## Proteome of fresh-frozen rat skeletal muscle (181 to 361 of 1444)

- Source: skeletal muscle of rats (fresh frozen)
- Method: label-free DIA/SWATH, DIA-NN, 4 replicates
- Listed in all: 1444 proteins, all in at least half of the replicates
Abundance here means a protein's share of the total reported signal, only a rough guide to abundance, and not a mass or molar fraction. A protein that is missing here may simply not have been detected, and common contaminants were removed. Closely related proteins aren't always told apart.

| rank | gene | amount (%) | detected in |
| --- | --- | --- | --- |
| 181 | Ppia | 0.034 | 4/4 |
| 182 | Acsl1 | 0.034 | 4/4 |
| 183 | Acyp2 | 0.033 | 4/4 |
| 184 | Cox7a2 | 0.033 | 4/4 |
| 185 | Ndufa10 | 0.033 | 4/4 |
| 186 | Hspa9 | 0.033 | 4/4 |
| 187 | Eno2 | 0.032 | 3/4 |
| 188 | Echs1 | 0.032 | 4/4 |
| 189 | Serpina1 | 0.032 | 4/4 |
| 190 | Padi2 | 0.031 | 4/4 |
| 191 | Txn | 0.03 | 4/4 |
| 192 | Ywhae | 0.03 | 4/4 |
| 193 | Idh3B | 0.03 | 4/4 |
| 194 | Immt | 0.029 | 4/4 |
| 195 | Ass1 | 0.029 | 2/4 |
| 196 | Atp5f1e | 0.029 | 4/4 |
| 197 | Synpo2 | 0.029 | 4/4 |
| 198 | Vcp | 0.029 | 4/4 |
| 199 | Aldh6a1 | 0.028 | 4/4 |
| 200 | Prdx4 | 0.028 | 4/4 |
| 201 | Mt-atp8 | 0.027 | 4/4 |
| 202 | Cavin1 | 0.027 | 4/4 |
| 203 | Ces1e | 0.027 | 3/4 |
| 204 | Hspb7 | 0.026 | 4/4 |
| 205 | Vim | 0.026 | 4/4 |
| 206 | Tufm | 0.026 | 4/4 |
| 207 | Trim72 | 0.026 | 4/4 |
| 208 | Cps1 | 0.026 | 2/4 |
| 209 | Fkbp1a | 0.026 | 4/4 |
| 210 | Idh3g | 0.026 | 4/4 |
| 211 | Hsd17b10 | 0.025 | 4/4 |
| 212 | Eci1 | 0.025 | 4/4 |
| 213 | Ndrg2 | 0.025 | 4/4 |
| 214 | Prelp | 0.024 | 4/4 |
| 215 | Gyg1 | 0.024 | 4/4 |
| 216 | Capza2 | 0.024 | 4/4 |
| 217 | Macrod1 | 0.023 | 4/4 |
| 218 | Capzb | 0.023 | 4/4 |
| 219 | Ndufa5 | 0.022 | 4/4 |
| 220 | Wdr1 | 0.022 | 4/4 |
| 221 | Ndufs2 | 0.022 | 4/4 |
| 222 | Acsm3 | 0.022 | 3/4 |
| 223 | A1i3/Mug1/Mug2 | 0.022 | 4/4 |
| 224 | Prdx3 | 0.022 | 4/4 |
| 225 | Eif5a | 0.021 | 4/4 |
| 226 | Anxa5 | 0.021 | 4/4 |
| 227 | Aldh2 | 0.021 | 4/4 |
| 228 | Macf1 | 0.021 | 4/4 |
| 229 | Casq2 | 0.021 | 4/4 |
| 230 | Hspa1a/Hspa1b | 0.021 | 4/4 |
| 231 | Ddx25 | 0.02 | 4/4 |
| 232 | Phb1 | 0.02 | 4/4 |
| 233 | Rplp2 | 0.02 | 4/4 |
| 234 | Pfn1 | 0.02 | 4/4 |
| 235 | Lmna | 0.02 | 4/4 |
| 236 | Ddt | 0.02 | 4/4 |
| 237 | Oxct1 | 0.019 | 4/4 |
| 238 | Ube2n | 0.019 | 4/4 |
| 239 | Nutf2 | 0.019 | 4/4 |
| 240 | Gpx1 | 0.019 | 4/4 |
| 241 | Ttr | 0.019 | 4/4 |
| 242 | Ndufv3 | 0.019 | 4/4 |
| 243 | Hspa5 | 0.019 | 4/4 |
| 244 | Eif4a2 | 0.019 | 4/4 |
| 245 | Vapa | 0.019 | 4/4 |
| 246 | Atp1b1 | 0.018 | 4/4 |
| 247 | Ndufb1 | 0.018 | 4/4 |
| 248 | H1-0 | 0.018 | 4/4 |
| 249 | Faah | 0.017 | 4/4 |
| 250 | Sar1b | 0.017 | 4/4 |
| 251 | Calr | 0.017 | 4/4 |
| 252 | Ndufa9 | 0.017 | 4/4 |
| 253 | Arhgdia | 0.017 | 4/4 |
| 254 | Tpt1 | 0.017 | 4/4 |
| 255 | Cacna2d1 | 0.017 | 4/4 |
| 256 | Slc25a11 | 0.017 | 4/4 |
| 257 | Ech1 | 0.017 | 4/4 |
| 258 | Eef1d | 0.016 | 4/4 |
| 259 | Tuba8 | 0.016 | 4/4 |
| 260 | Ppp1r12a | 0.016 | 3/4 |
| 261 | Igh-1a | 0.016 | 4/4 |
| 262 | Banf1 | 0.016 | 4/4 |
| 263 | Smpx | 0.016 | 4/4 |
| 264 | Atp5mk | 0.016 | 4/4 |
| 265 | Acot2 | 0.016 | 4/4 |
| 266 | Rack1 | 0.016 | 4/4 |
| 267 | Ivd | 0.015 | 4/4 |
| 268 | A1bg | 0.015 | 4/4 |
| 269 | Selenbp1 | 0.015 | 4/4 |
| 270 | Tmem38a | 0.015 | 4/4 |
| 271 | Mustn1 | 0.015 | 4/4 |
| 272 | Ampd1 | 0.015 | 4/4 |
| 273 | Cdk5rap2 | 0.015 | 4/4 |
| 274 | Rac1 | 0.015 | 4/4 |
| 275 | Acp1 | 0.015 | 4/4 |
| 276 | Aldh9a1 | 0.015 | 4/4 |
| 277 | Etfdh | 0.015 | 4/4 |
| 278 | Serpina3l | 0.014 | 4/4 |
| 279 | Acads | 0.014 | 4/4 |
| 280 | Pfn2 | 0.014 | 4/4 |
| 281 | Pdlim1 | 0.014 | 4/4 |
| 282 | Esd | 0.014 | 4/4 |
| 283 | Uba1 | 0.014 | 4/4 |
| 284 | Rplp1 | 0.014 | 4/4 |
| 285 | Stip1 | 0.014 | 4/4 |
| 286 | Rps28 | 0.014 | 4/4 |
| 287 | Atp5mg | 0.014 | 4/4 |
| 288 | Map1 | 0.014 | 4/4 |
| 289 | Cfl1 | 0.013 | 4/4 |
| 290 | Glud1 | 0.013 | 4/4 |
| 291 | Pgp | 0.013 | 4/4 |
| 292 | Gsto1 | 0.013 | 4/4 |
| 293 | Ube2v2 | 0.013 | 4/4 |
| 294 | Rpl6 | 0.013 | 4/4 |
| 295 | Cpt1b | 0.013 | 4/4 |
| 296 | Serpina3k | 0.012 | 4/4 |
| 297 | Phb2 | 0.012 | 4/4 |
| 298 | Gstp1 | 0.012 | 4/4 |
| 299 | Eef1g | 0.012 | 4/4 |
| 300 | Atp1a2 | 0.012 | 4/4 |
| 301 | Crat | 0.012 | 4/4 |
| 302 | Trdn | 0.012 | 4/4 |
| 303 | Eci2 | 0.012 | 4/4 |
| 304 | Myl6 | 0.011 | 4/4 |
| 305 | Ybx3 | 0.011 | 4/4 |
| 306 | Hnrnpa2b1 | 0.011 | 4/4 |
| 307 | Cd36 | 0.011 | 4/4 |
| 308 | Rab35 | 0.011 | 4/4 |
| 309 | Atp1a1 | 0.011 | 4/4 |
| 310 | Prkar2a | 0.011 | 4/4 |
| 311 | Hspb2 | 0.011 | 4/4 |
| 312 | Ppp2cb/Ppp2ca | 0.011 | 4/4 |
| 313 | Gpt | 0.011 | 4/4 |
| 314 | Gdi2 | 0.011 | 4/4 |
| 315 | Pcmt1 | 0.011 | 4/4 |
| 316 | P01835 | 0.011 | 4/4 |
| 317 | Rps6 | 0.011 | 4/4 |
| 318 | Rps14 | 0.01 | 4/4 |
| 319 | Naxe | 0.01 | 4/4 |
| 320 | Gys1 | 0.01 | 4/4 |
| 321 | Qdpr | 0.01 | 4/4 |
| 322 | Hpx | 0.01 | 4/4 |
| 323 | Ahsg | 0.01 | 4/4 |
| 324 | Timm13 | 0.01 | 4/4 |
| 325 | A1m | 0.01 | 4/4 |
| 326 | Ola1 | 0.01 | 4/4 |
| 327 | Aldh1l1 | 0.01 | 4/4 |
| 328 | Hmgb1 | 0.01 | 4/4 |
| 329 | C3 | 0.01 | 4/4 |
| 330 | Bsg | 0.01 | 4/4 |
| 331 | Mpst | 0.0099 | 4/4 |
| 332 | Arf1 | 0.0099 | 4/4 |
| 333 | Tagln2 | 0.0098 | 4/4 |
| 334 | Crp | 0.0098 | 4/4 |
| 335 | Fetub | 0.0098 | 4/4 |
| 336 | Samm50 | 0.0098 | 4/4 |
| 337 | Ran | 0.0097 | 4/4 |
| 338 | Rpl27a | 0.0096 | 4/4 |
| 339 | P4hb | 0.0096 | 4/4 |
| 340 | Jph2 | 0.0095 | 4/4 |
| 341 | Fau | 0.0094 | 4/4 |
| 342 | Ywhaz | 0.0094 | 4/4 |
| 343 | Cpt2 | 0.0094 | 4/4 |
| 344 | Gstm2 | 0.0093 | 4/4 |
| 345 | Anxa2 | 0.0093 | 4/4 |
| 346 | Ehd2 | 0.0092 | 4/4 |
| 347 | Tmem109 | 0.0092 | 4/4 |
| 348 | Rpl7a | 0.0092 | 4/4 |
| 349 | Vcl | 0.0092 | 4/4 |
| 350 | Nit2 | 0.0092 | 4/4 |
| 351 | Rpl5 | 0.0091 | 4/4 |
| 352 | Prkaca/Prkacb | 0.0091 | 4/4 |
| 353 | Col11a1 | 0.0091 | 4/4 |
| 354 | Rps3a | 0.009 | 4/4 |
| 355 | Mylk2 | 0.009 | 4/4 |
| 356 | Rps18 | 0.009 | 4/4 |
| 357 | Mpc2 | 0.009 | 4/4 |
| 358 | S100a6 | 0.0089 | 4/4 |
| 359 | Ahcy | 0.0089 | 4/4 |
| 360 | Rps21 | 0.0089 | 4/4 |
| 361 | Rps12 | 0.0089 | 4/4 |